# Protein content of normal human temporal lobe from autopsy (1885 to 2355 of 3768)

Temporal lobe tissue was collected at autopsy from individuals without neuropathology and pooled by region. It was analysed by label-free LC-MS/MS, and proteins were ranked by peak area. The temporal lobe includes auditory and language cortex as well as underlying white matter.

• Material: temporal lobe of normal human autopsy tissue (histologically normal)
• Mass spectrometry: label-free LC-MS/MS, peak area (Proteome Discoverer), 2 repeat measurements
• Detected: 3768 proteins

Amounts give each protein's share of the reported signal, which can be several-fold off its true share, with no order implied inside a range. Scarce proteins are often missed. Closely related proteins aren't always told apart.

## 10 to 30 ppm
• ACAD8
• ACADM
• ACADSB
• ACIN1
• ACSL5
• ACTR10
• ADAM10
• ADAM22
• ADAMTSL1
• ADGRL3
• AGTPBP1
• AHNAK2
• AIFM1
• AIMP1
• AIMP2
• AIP
• AKR1C1
• AKR1C2
• AKR1C3
• AMER2
• AMPD2
• ANK1
• ANKFY1
• ANKMY2
• ANLN
• ANP32B
• ANXA11
• ANXA4
• APEX1
• APOH
• APRT
• ARCN1
• ARF6
• ARFGEF2
• ARFIP2
• ARHGAP35
• ARHGDIB
• ARMT1
• ASS1
• ATAD1
• ATG5
• ATP6V1G1
• ATP6V1G2
• ATXN10
• B3GLCT
• BAG3
• BCAS3
• BCAT1
• BCR
• BLTP1
• BRAF
• BRSK1
• BRSK2
• BSCL2
• BSG
• C11orf54
• C11orf68
• C12orf57
• C1QA
• C1QL3
• C2CD2
• CACNA2D3
• CALU
• CAMKK2
• CAND2
• CAPS
• CARMIL2
• CASTOR2
• CDC42BPB
• CHID1
• CHMP5
• CHN1
• CISD2
• CLPTM1
• CLSTN1
• CNKSR2
• CNN2
• CNTN2
• COASY
• COPA
• COPB2
• COQ8A
• CORO7
• COX17
• COX20
• CP
• CPEB4
• CPLX1
• CPPED1
• CPT1A
• CRACDL
• CRK
• CROCC2
• CSDE1
• CSNK1E
• CTNND1
• CUL1
• CUL2
• CYB5R2
• DCUN1D1
• DDX4
• DENND2D
• DERA
• DIP2C
• DLG3
• DMXL1
• DNAJA3
• DPP6
• DPY19L1
• DTNA
• DUT
• DYNC1I2
• EEF1E1
• EFHD1
• EFTUD2
• EIF2S1
• EIF2S2
• EIF2S3
• EIF3C
• EIF3K
• EIF3M
• EIF4E
• EIF4G2
• ELAVL1
• ELOC
• EPHA4
• EPN2
• ERGIC1
• ETF1
• ETHE1
• EXOC4
• EXOC5
• FAM98B
• FBXL16
• FBXL18
• FBXO41
• FDXR
• FGF1
• FIBP
• FIS1
• FKBP1A
• FN3KRP
• FSD1
• FUBP1
• FUOM
• FXR1
• GABRA3
• GAD2
• GAS7
• GC
• GCDH
• GET3
• GFER
• GGT7
• GLRX5
• GMPPB
• GMPR2
• GOLGA8T
• GPHN
• GRIN1
• GRK2
• GRM2
• GRM3
• GRSF1
• GSTZ1
• HDGF
• HIP1R
• HMGCL
• HNRNPAB
• HOMER2
• HOPX
• HSD17B8
• IMPDH2
• INPP4A
• IRGQ
• IST1
• ITFG1
• ITGB1
• ITIH4
• ITPR1
• ITPR2
• ITPR3
• KARS1
• KATNAL1
• KCNA1
• KCNA2
• KCNA4
• KCNA6
• KHDRBS1
• KIF27
• KIF7
• KPNA1
• KPNA3
• KPNA4
• KPNA6
• KRT2
• KRT77
• KYAT1
• L2HGDH
• LACTB
• LAMP2
• LARP1
• LARP1B
• LARS2
• LCMT1
• LDHD
• LGALS3
• LGALS3BP
• LIMCH1
• LNPK
• LRRC40
• LRSAM1
• LSM3
• LYPLA1
• LYPLA2
• LZTS1
• MACROD1
• MAP4K4
• MARK1
• MARK3
• MARS1
• MAT2B
• MCU
• ME2
• MFF
• MFSD4A
• MICAL1
• MMAB
• MOB1B
• MOB4
• MOCS2
• MPP1
• MPP2
• MPST
• MROH1
• MRPL12
• MRTFB
• MT1F
• MTARC1
• MTARC2
• MTCH1
• MTMR1
• MTREX
• MTSS2
• MTX3
• MYO18A
• NACA
• NAE1
• NAP1L5
• NBEA
• NCKIPSD
• NCOA7
• NDE1
• NDEL1
• NDUFA11
• NDUFAF2
• NECAB1
• NF1
• NIF3L1
• NLN
• NME3
• NMT1
• NOL3
• NPDC1
• NPLOC4
• NQO2
• NRBP2
• NRN1
• NT5C2
• NTRK3
• NUCB1
• NUDC
• NUDT14
• NUDT16
• NUDT5
• NUMB
• NUMBL
• OAT
• OPTN
• ORM2
• OSBP
• OSBPL2
• OSBPL8
• PA2G4
• PACSIN2
• PCYOX1L
• PCYT2
• PDCD10
• PDE1C
• PDE4D
• PDIA4
• PEX5L
• PGBD5
• PHAF1
• PIP4P1
• PIP4P2
• PKP4
• PLCXD3
• PLD3
• PLEKHB1
• PLEKHG5
• PLS3
• PLXNA2
• PLXNA3
• PLXNB1
• PMP2
• PMPCB
• PNP
• PNPLA6
• PPM1A
• PPP1R1B
• PPP1R9A
• PPP6R2
• PRKCD
• PRKDC
• PRMT5
• PRPF19
• PRPSAP1
• PRUNE1
• PSIP1
• PSMA3
• PSMD9
• PSME1
• PSME3
• PTBP1
• PTGDS
• PTP4A2
• PTPRA
• PTPRF
• PTPRN2
• QKI
• RAB24
• RAB9B
• RABGAP1
• RAD23A
• RANGAP1
• RAP1GAP2
• RARS1
• RB1CC1
• RBM39
• RCN1
• RFK
• RFTN1
• RHOT2
• RMND1
• RNPEP
• RO60
• RPA3
• RPL10
• RPL13A
• RPL22
• RPL31
• RPL8
• RPL9
• RPS12
• RPS18
• RPS6
• RRAS2
• RTRAF
• RUSF1
• SAR1A
• SCARB2
• SCP2
• SDCBP
• SEC13
• SEC31A
• SERPING1
• SH3KBP1
• SHC3
• SIRT3
• SIRT5
• SLC25A42
• SLC25A46
• SLC25A51
• SLC27A4
• SLC30A9
• SLC32A1
• SLC6A11
• SLC9A6
• SMS
• SNAP29
• SNRPD1
• SNRPD3
• SNTB2
• SNU13
• SNX1
• SNX2
• SNX30
• SNX5
• SNX9
• SPARCL1
• SPR
• SPRYD4
• SRP9
• SRR
• SRSF1
• STAM2
• STAMBPL1
• STAT1
• STMN3
• STOM
• STXBP3
• STXBP6
• SYT11
• SYT7
• TAF15
• TANC2
• TANGO2
• TARDBP
• TBC1D10B
• TBC1D13
• TCEAL3
• TCEAL5
• TFG
• THOP1
• TIMM29
• TIMM44
• TM9SF2
• TMED10
• TMED7
• TMEM126A
• TMEM263
• TMEM43
• TMOD1
• TMOD4
• TMX1
• TMX3
• TMX4
• TNIK
• TNS1
• TNS2
• TNS3
• TOP2A
• TP53I11
• TPP2
• TRAPPC3
• TRNT1
• TSFM
• TSG101
• TSPOAP1
• TST
• TTLL12
• TXNRD2
• UBA5
• UBAP2L
• UBE2K
• UBE3A
• UBR4
• UFC1
• UGGT1
• UNC13A
• UPF2
• USP46
• USP9X
• VAC14
• VBP1
• VPS11
• VPS13A
• VPS13C
• VPS16
• VPS18
• VPS26B
• VPS4A
• VPS52
• VPS53
• WBP2
• WDFY1
• WDR26
• WFS1
• WIPF2
• WIPI2